Metabolites identified in heart tissue of uninfected mice

These hearts come from uninfected, age-matched control mice in a study of Trypanosoma cruzi infection, the parasite that causes Chagas disease and its chronic heart damage. The controls were collected alongside infected animals at 12 days, 3 months and 5 months after infection. Each heart was cut into four sections from base to apex. Metabolites were extracted first with aqueous methanol and then with dichloromethane–methanol, separated by reversed-phase liquid chromatography and identified by matching fragment spectra to reference libraries.

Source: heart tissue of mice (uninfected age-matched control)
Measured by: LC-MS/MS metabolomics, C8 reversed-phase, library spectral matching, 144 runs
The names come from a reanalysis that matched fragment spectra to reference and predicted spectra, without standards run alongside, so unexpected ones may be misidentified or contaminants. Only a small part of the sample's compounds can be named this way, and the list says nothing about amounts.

Phenylalanine	seen in 71 of 144 runs
Glutamine	seen in 52 of 144 runs
N6-Succinyladenosine	seen in 49 of 144 runs
Tyrosine	seen in 38 of 144 runs
Tryptophan	seen in 24 of 144 runs
N6-Succinyl-AMP	seen in 23 of 144 runs
AMP	seen in 14 of 144 runs
Glutamic acid	seen in 10 of 144 runs
Adenine	seen in 9 of 144 runs

Besides aromatic amino acids, glutamine and glutamate, the list holds two members of the purine nucleotide cycle, AMP and adenylosuccinate (listed as N6-succinyl-AMP), along with the dephosphorylated form of adenylosuccinate, N6-succinyladenosine. This cycle is active in heart and skeletal muscle, where it helps maintain the adenine nucleotide pool during high energy turnover. The runs are several sections and extracts from each heart, so they come from fewer mice than their number suggests. Because names come from spectral library matches, many abundant metabolites are not detected and single identifications should be treated as tentative.